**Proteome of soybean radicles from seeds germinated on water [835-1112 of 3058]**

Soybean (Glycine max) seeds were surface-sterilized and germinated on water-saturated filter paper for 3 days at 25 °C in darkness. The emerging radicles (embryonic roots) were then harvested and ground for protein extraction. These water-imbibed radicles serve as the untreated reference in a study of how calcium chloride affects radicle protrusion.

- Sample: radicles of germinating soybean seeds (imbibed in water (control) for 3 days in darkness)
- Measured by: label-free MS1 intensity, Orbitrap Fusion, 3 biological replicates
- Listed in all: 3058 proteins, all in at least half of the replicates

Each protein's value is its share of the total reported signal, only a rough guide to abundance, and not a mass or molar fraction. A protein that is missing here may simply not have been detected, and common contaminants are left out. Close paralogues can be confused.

LOC100817949 (D-3-phosphoglycerate dehydrogenase): 160 ppm; sEPa1 (Peroxidase): 160 ppm; LOC100800706 (Metal-dependent protein hydrolase): 160 ppm; LOC100815330 (Cysteine synthase): 160 ppm; LOC100793194 (Adenylyl cyclase-associated protein): 160 ppm; LOC100784636 (Thaumatin-like protein): 160 ppm; LOC100790622 (aminocyclopropanecarboxylate oxidase): 160 ppm; LOC100305594 (UspA domain-containing protein): 160 ppm; LOC100820543 (Translocon-associated protein subunit alpha): 160 ppm; LOC100306376 (Nucleolar protein 10): 160 ppm; LOC100776541 (5-methyltetrahydropteroyltriglutamate--homocysteine S-methyltransferase): 160 ppm; LOC100798469 (RanBD1 domain-containing protein): 160 ppm; LOC100793768 (Probable quinone oxidoreductase): 160 ppm; LOC100306026 (Uncharacterized protein): 160 ppm; GLYMA_17G127100 (26S proteasome regulatory subunit RPN7): 160 ppm; GLYMA_01G047000 (60S ribosomal protein L34): 160 ppm; C6SYI8 (UspA domain-containing protein): 160 ppm; LOC100794078 (Probable 6-phosphogluconolactonase): 160 ppm; C6TC08 (3-oxoacyl-[acyl-carrier-protein] reductase): 150 ppm; LOC100800990 (Diphosphomevalonate decarboxylase): 150 ppm; GLYMA_15G167400 (Ribosomal protein L30 ferredoxin-like fold domain-containing protein): 150 ppm; LOC100783173 (malate dehydrogenase): 150 ppm; LOC100785914 (STI1 domain-containing protein): 150 ppm.
LOC100813963 (V-type proton ATPase subunit C): 150 ppm; LOC100811995 (Uncharacterized protein): 150 ppm; LOC100803126 (AMP-dependent synthetase/ligase domain-containing protein): 150 ppm; GLYMA_07G241600 (dihydrolipoyl dehydrogenase): 150 ppm; LOC100811003 (Heat shock 70 kDa protein, mitochondrial): 150 ppm; SNAP18 (Alpha-SNAP protein): 150 ppm; LOC100781128 (Peptidylprolyl isomerase): 150 ppm; LOC100809915 (NADH:ubiquinone reductase (non-electrogenic)): 150 ppm; LOC100305623 (PUA domain-containing protein): 150 ppm; GLYMA_11G024100 (Glutathione peroxidase): 150 ppm; LOC100500058 (MD-2-related lipid-recognition domain-containing protein): 150 ppm; LOC100777592 (ABC transporter domain-containing protein): 150 ppm; GLYMA_07G046000 (pectinesterase): 150 ppm; LOC100807846 (HP domain-containing protein): 150 ppm; GLYMA_06G019000 (Uncharacterized protein): 150 ppm; GLYMA_19G049200 (40S ribosomal protein S7): 150 ppm; GLYMA_17G126700 (MI domain-containing protein): 150 ppm; LOC100815619 (Ubiquitin-fold modifier 1): 150 ppm; LOC100305527 (Single-stranded DNA binding protein Ssb-like OB fold domain-containing protein): 150 ppm; LOC100781504 (Coatomer subunit alpha): 150 ppm; GLYMA_06G160300 (Knottins-like domain-containing protein): 150 ppm; C6TCF1 (Gamma-interferon-inducible lysosomal thiol reductase): 150 ppm; LOC100806288 (Importin subunit alpha): 150 ppm.
P93164 (Gamma-glutamyl hydrolase): 150 ppm; GLYMA_13G167800 (Ribosomal protein eL8/eL30/eS12/Gadd45 domain-containing protein): 150 ppm; C6T2X0 (NAD(P)H dehydrogenase (quinone)): 150 ppm; GT4 (Glycosyltransferase): 150 ppm; LOC100797670 (Uncharacterized protein): 150 ppm; GLYMA_03G028000 (arginase): 150 ppm; LOC100796978 (Methyltransferase): 140 ppm; LOC100819867 (Carbamoyl phosphate synthase arginine-specific large chain, chloroplastic): 140 ppm; LOC100784471 (Transmembrane 9 superfamily member): 140 ppm; LOC100791863 (SUI1 domain-containing protein): 140 ppm; LOC100306258 (inorganic diphosphatase): 140 ppm; LOC100798111 (valine--tRNA ligase): 140 ppm; LOC100810468 (3-isopropylmalate dehydrogenase): 140 ppm; LOC100305503 (Uncharacterized protein): 140 ppm; C6SVH2 (Embryo-specific protein ATS3B): 140 ppm; LOC100786814 (S-formylglutathione hydrolase): 140 ppm; LOC100802449 (Uncharacterized protein): 140 ppm; GLYMA_18G157300 (40S ribosomal protein S8): 140 ppm; LOC100806355 (Uncharacterized protein): 140 ppm; LOC100812934 (RRM domain-containing protein): 140 ppm; GLYMA_13G365800 (CBS domain-containing protein): 140 ppm; HSP70 (Heat shock 70 kDa protein): 140 ppm; LOC100806646 (Alpha-1,4 glucan phosphorylase): 140 ppm.
LOC100793715 (glucan endo-1,3-beta-D-glucosidase): 140 ppm; LOC100527288 (Uncharacterized protein): 140 ppm; GLYMA_20G072400 (Uricase): 140 ppm; LOC100813682 (Enoyl reductase (ER) domain-containing protein): 140 ppm; GLYMA_13G111600 (DUF985 domain-containing protein): 140 ppm; LOC100790762 (Enoyl reductase (ER) domain-containing protein): 140 ppm; LOC100816406 (Glycine-rich protein): 140 ppm; LOC100782753 (Uncharacterized protein): 140 ppm; C6T3L6 (Embryo-specific protein 3): 140 ppm; LOC100785169 (Arf-GAP domain-containing protein): 140 ppm; LOC547645 (40S ribosomal protein S4): 140 ppm; LOC100803418 (Spermidine hydroxycinnamoyl transferase): 140 ppm; LOC100500489 (NADH dehydrogenase [ubiquinone] 1 alpha subcomplex subunit 12): 140 ppm; GLYMA_09G171600 (Annexin): 140 ppm; LOC100803381 (NADH:flavin oxidoreductase/NADH oxidase N-terminal domain-containing protein): 140 ppm; RPS6 (40S ribosomal protein S6): 140 ppm; LOC100777195 (Inhibitor I9 domain-containing protein): 140 ppm; LOC100779713 (Nicalin): 130 ppm; GLYMA_10G246500 (Cupin type-1 domain-containing protein): 130 ppm; LOC100793294 (aminocyclopropanecarboxylate oxidase): 130 ppm; LOC100816200 (Cullin-associated NEDD8-dissociated protein 1): 130 ppm; GLYMA_19G032000 (Protein SPIRAL1-like 1): 130 ppm; GLYMA_19G109000 (Ricin B lectin domain-containing protein): 130 ppm.
LOC100812875 (glutamine--tRNA ligase): 130 ppm; LOC100499735 (Prefoldin subunit 1): 130 ppm; LOC100815384 (Carbohydrate-binding-like fold protein): 130 ppm; LOC100786533 (Eukaryotic translation initiation factor 3 subunit L): 130 ppm; LOC100779587 (Reticulon-like protein): 130 ppm; LOC100170726 (Peroxisomal short-chain dehydrogenase/reductase family protein): 130 ppm; GLYMA_18G229800 (Phosphomannomutase): 130 ppm; LOC100500331 (Uncharacterized protein): 130 ppm; LOC100783399 (Leucine-rich repeat protein): 130 ppm; LOC102659805 (RuvB-like helicase): 130 ppm; LOC100777656 (Protein ROOT HAIR DEFECTIVE 3 homolog): 130 ppm; RBCS (Ribulose bisphosphate carboxylase small chain): 130 ppm; LOC100791285 (Glucose-6-phosphate isomerase): 130 ppm; LOC100809861 (methionine--tRNA ligase): 130 ppm; LOC547993 (Aspartic proteinase): 130 ppm; LOC100795575 (Enoyl reductase (ER) domain-containing protein): 130 ppm; LOC100819847 (Pyrophosphate--fructose 6-phosphate 1-phosphotransferase subunit alpha): 130 ppm; LOC100777558 (Enoyl reductase (ER) domain-containing protein): 130 ppm; LOC100799433 (E1 ubiquitin-activating enzyme): 130 ppm; LOC100815729 (MI domain-containing protein): 130 ppm; LOC100815037 (Beta-galactosidase): 130 ppm; LOC100779915 (RRM domain-containing protein): 130 ppm; LOC100792329 (Adenylosuccinate synthetase, chloroplastic): 120 ppm.
LOC100809773 (Heat shock 70 kDa protein 8): 120 ppm; LOC100790095 (ER membrane protein complex subunit 1): 120 ppm; LOC100527725 (Ribosomal protein L37): 120 ppm; LOC100779769 (tRNA-binding domain-containing protein): 120 ppm; LOC100785157 (Thioredoxin-like protein Clot): 120 ppm; LOC100819942 (Endoplasmin homolog): 120 ppm; LOC100800328 (ubiquitinyl hydrolase 1): 120 ppm; LOC100819067 (40S ribosomal protein S17): 120 ppm; PM22 (Seed maturation protein PM22): 120 ppm; GLYMA_08G046600 (Prefoldin subunit 6): 120 ppm; LOC100796104 (Methyltransferase): 120 ppm; UGT91H9 (Glycosyltransferase): 120 ppm; LOC100801402 (RNA helicase): 120 ppm; LOC100780421 (Uncharacterized protein): 120 ppm; LOC100784222 (Prefoldin subunit 5): 120 ppm; GLYMA_07G221300 (Glycine cleavage system H protein): 120 ppm; LOC100803358 (Lipoxygenase): 120 ppm; LOC100793282 (Proteasome subunit alpha type): 120 ppm; GLYMA_13G254900 (Heat shock 70 kDa protein, mitochondrial): 120 ppm; LOC100796009 (Formate dehydrogenase, mitochondrial): 120 ppm; LOC100787194 (Tryptophan--tRNA ligase, cytoplasmic): 120 ppm; LOC100803217 (Uncharacterized protein): 120 ppm; GLYMA_10G123200 (U2A'/phosphoprotein 32 family A C-terminal domain-containing protein): 120 ppm.
LOC100800463 (Ribosomal protein L35A): 120 ppm; LOC100819556 (ADP/ATP translocase): 120 ppm; LOC100527770 (Stress-response A/B barrel domain-containing protein): 120 ppm; LOC100776683 (Uncharacterized protein): 120 ppm; LOC100797187 (Cytosol aminopeptidase domain-containing protein): 120 ppm; LOC100806844 (Formate--tetrahydrofolate ligase): 120 ppm; nad7 (NADH dehydrogenase subunit 7): 120 ppm; LOC100818572 (phosphoribosylformylglycinamidine synthase): 120 ppm; CHI2-B (Chalcone--flavanone isomerase 2-B): 120 ppm; GLYMA_20G019600 (Glycine cleavage system H protein): 120 ppm; LOC100793982 (60S ribosomal protein L27): 120 ppm; C6TFE6 (Small ribosomal subunit protein uS10 domain-containing protein): 120 ppm; LOC100809737 (3-isopropylmalate dehydratase): 120 ppm; LOC100780391 (Adenosine kinase): 120 ppm; LOC100777821 (RRM domain-containing protein): 120 ppm; LOC100786788 (eRF1/Pelota-like N-terminal domain-containing protein): 120 ppm; LOC100804776 (60S acidic ribosomal protein P3): 120 ppm; HSP90A1 (Heat shock protein 90-1): 120 ppm; LOC100801962 (2Fe-2S ferredoxin-type domain-containing protein): 120 ppm; LOC100791278 (NAD(P)-binding domain-containing protein): 120 ppm; LOC100809241 (Aminomethyltransferase): 120 ppm; LOC100787814 (ABC transporter domain-containing protein): 120 ppm; LOC100817537 (Subtilisin-like protease): 120 ppm.
LOC100809292 (isoleucine--tRNA ligase): 120 ppm; C6SWG6 (Uncharacterized protein): 110 ppm; GLYMA_04G028500 (Thioredoxin): 110 ppm; LOC100782080 (WPP domain-containing protein): 110 ppm; GLYMA_08G115800 (14-3-3 domain-containing protein): 110 ppm; LOC100817682 (FAD/NAD(P)-binding domain-containing protein): 110 ppm; LOC100779929 (RRM domain-containing protein): 110 ppm; LOC100806067 (Cell division cycle protein 48 homolog): 110 ppm; LOC102668537 (Methyltransferase): 110 ppm; EXP1 (Expansin): 110 ppm; LOC100795673 (Glycine cleavage system P protein): 110 ppm; GLYMA_13G097100 (Ribulose bisphosphate carboxylase small chain): 110 ppm; LOC100527754 (50S ribosomal protein L23, chloroplastic): 110 ppm; GLYMA_03G229000 (Protein transport protein Sec24-like): 110 ppm; C6T1Q7 (Bifunctional inhibitor/plant lipid transfer protein/seed storage helical domain-containing protein): 110 ppm; C6TAZ2 (Uncharacterized protein): 110 ppm; LOC100793697 (H15 domain-containing protein): 110 ppm; LOC100526979 (60S ribosomal protein L36): 110 ppm; LOC100527228 (Calcyclin-binding protein): 110 ppm; LOC100500179 (Small ribosomal subunit protein uS10 domain-containing protein): 110 ppm; LOC100807752 (Dynamin-related protein 3A): 110 ppm; LOC100794623 (CRAL-TRIO domain-containing protein): 110 ppm; LOC100797423 (ABC transporter E family member 2): 110 ppm.
GLYMA_06G030600 (ornithine carbamoyltransferase): 110 ppm; LOC100779127 (DM2 domain-containing protein): 110 ppm; LOC100787970 (Glucose-6-phosphate 1-epimerase): 110 ppm; LOC100794661 (Cytochrome c oxidase subunit 6b-1): 110 ppm; LOC100783125 (V-type proton ATPase subunit a): 110 ppm; C6T0C8 (Uncharacterized protein): 110 ppm; LOC100820546 (Chaperonin CPN60-2, mitochondrial): 110 ppm; LOC100789764 (Phospho-2-dehydro-3-deoxyheptonate aldolase): 110 ppm; LOC100796802 (Sulfurtransferase): 110 ppm; LOC100815533 (Imidazole glycerol phosphate synthase hisHF): 110 ppm; GLYMA_14G018300 (Microtubule-associated protein MAP65-1a): 110 ppm; C6T0J9 (SCP2 domain-containing protein): 110 ppm; LOC100793701 (Ubiquitin thioesterase OTU): 110 ppm; nad9 (NADH dehydrogenase subunit 9): 110 ppm; GLYMA_12G172500 (Aquaporin PIP2-5): 110 ppm; LOC100811267 (RRM domain-containing protein): 110 ppm; LOC100799747 (Pyruvate kinase): 110 ppm; P86548 (Soybean toxin 17 kDa chain): 110 ppm; GLYMA_05G103600 (Peroxidase): 110 ppm; LOC100783973 (Eukaryotic translation initiation factor 3 subunit J): 110 ppm; LOC100815181 (Uncharacterized protein): 110 ppm; LOC100527718 (Ubiquitin carboxyl-terminal hydrolase): 110 ppm; LOC100797102 (PLAT domain-containing protein): 110 ppm.
LOC100783618 (Eukaryotic translation initiation factor 2 subunit beta): 110 ppm; GLYMA_19G232100 (Large ribosomal subunit protein uL15/eL18 domain-containing protein): 110 ppm; LOC100784610 (STI1/HOP DP domain-containing protein): 110 ppm; LOC100526873 (NADH dehydrogenase [ubiquinone] iron-sulfur protein 4, mitochondrial): 110 ppm; LOC100779302 (Histone-binding protein RBBP4-like N-terminal domain-containing protein): 110 ppm; LOC100817922 (Glutamine synthetase): 110 ppm; LOC100527220 (RRM domain-containing protein): 110 ppm; GLYMA_08G042400 (Histidine--tRNA ligase, cytoplasmic): 110 ppm; LOC100785606 (Enoyl-[acyl-carrier-protein] reductase [NADH], chloroplastic): 110 ppm; EF1BGAMMA4 (EF1Bgamma class glutathione S-transferase): 110 ppm; C6TAC5 (Macro domain-containing protein): 110 ppm; C6TGQ9 (Glyceraldehyde-3-phosphate dehydrogenase): 110 ppm; GLYMA_19G197500 (UBC core domain-containing protein): 110 ppm; LOC100305723 (NADH dehydrogenase [ubiquinone] 1 beta subcomplex subunit 9): 110 ppm; LOC100789509 (Glutamate dehydrogenase): 100 ppm; GLYMA_20G187100 (HMA domain-containing protein): 100 ppm; GLYMA_10G178900 (Pyruvate kinase): 100 ppm; LOC100780483 (argininosuccinate lyase): 100 ppm; LOC100787451 (phosphopyruvate hydratase): 100 ppm; LOC100802280 (UDP-glucose 6-dehydrogenase): 100 ppm; LOC100793526 (K Homology domain-containing protein): 100 ppm; LOC100779432 (Cytochrome b-c1 complex subunit 8): 100 ppm; LOC100798228 (Enhancer of mRNA-decapping protein 4 WD40 repeat region domain-containing protein): 100 ppm.
GLYMA_19G245400 (chitinase): 100 ppm; GLYMA_16G129900 (Peptidyl-prolyl cis-trans isomerase): 100 ppm; SOYAP2 (Aspartic proteinase): 100 ppm; LOC100787131 (RuvB-like helicase): 100 ppm; LOC100808288 (MORF/ORRM1/DAG-like MORF domain-containing protein): 100 ppm; GLYMA_09G137200 (Tripeptidyl-peptidase 2): 100 ppm; LOC100125585 (Acyl-CoA oxidase): 100 ppm; LOC100791036 (Bet v I/Major latex protein domain-containing protein): 100 ppm; LOC100802238 (L-ascorbate peroxidase): 100 ppm; LOC100301903 (Oleosin): 100 ppm; accA-2 (Alfa-carboxyltransferase): 100 ppm; GLYMA_06G080100 (Uncharacterized protein): 100 ppm; LOC100813170 (40S ribosomal protein S8): 100 ppm; C6T6Y4 (C3H1-type domain-containing protein): 100 ppm; GLYMA_04G222400 (Chalcone-flavonone isomerase family protein): 100 ppm; LOC100797897 (UDP-glucose:glycoprotein glucosyltransferase): 100 ppm; G0WJI4 (Aspartate-semialdehyde dehydrogenase 2): 99 ppm; LOC100780764 (NAD-dependent epimerase/dehydratase domain-containing protein): 99 ppm; LOC100791259 (Hyaluronan/mRNA-binding protein domain-containing protein): 99 ppm; GLYMA_03G246300 (ribose-5-phosphate isomerase): 99 ppm; LOC100814031 (Peroxisomal and mitochondrial division factor 2): 99 ppm; LOC100306559 (Band 7 domain-containing protein): 99 ppm; LOC100801562 (RRM domain-containing protein): 99 ppm.
LOC100797559 (Enoyl reductase (ER) domain-containing protein): 99 ppm; LOC100500096 (Peroxiredoxin): 98 ppm; LOC100785630 (Protein disulfide-isomerase): 98 ppm; LOC100796669 (S-formylglutathione hydrolase): 98 ppm; C6TN55 (transaldolase): 98 ppm; C6TGJ4 (AB hydrolase-1 domain-containing protein): 98 ppm; LOC100810567 (Cellulose synthase): 98 ppm; LOC100786744 (Fibronectin type III-like domain-containing protein): 98 ppm; LOC100811247 (caffeoyl-CoA O-methyltransferase): 97 ppm; MT2 (Malonyltransferase): 97 ppm; LOC100780976 (Transmembrane 9 superfamily member): 97 ppm; LOC100796111 (Reticulon-like protein): 97 ppm; LOC100777692 (GDP-mannose 4,6-dehydratase): 97 ppm; LOC100789133 (NADH dehydrogenase [ubiquinone] 1 alpha subcomplex subunit 13): 97 ppm; GLYMA_08G356000 (DNA/RNA-binding protein Alba-like domain-containing protein): 96 ppm; LOC100808771 (D-3-phosphoglycerate dehydrogenase): 96 ppm; GLYMA_15G218900 (Bet v I/Major latex protein domain-containing protein): 96 ppm; LOC100788981 (H/ACA ribonucleoprotein complex subunit): 96 ppm; GLYMA_11G043900 (Malate dehydrogenase): 96 ppm; SFERH-2 (Ferritin): 96 ppm; LOC100804350 (Peroxidase): 96 ppm; GLYMA_11G251100 (Bifunctional inhibitor/plant lipid transfer protein/seed storage helical domain-containing protein): 95 ppm; C6SXS9 (Dehydroascorbate reductase): 95 ppm.
LOC100787024 (Uncharacterized protein): 95 ppm; LOC100781246 (Pectin acetylesterase): 94 ppm.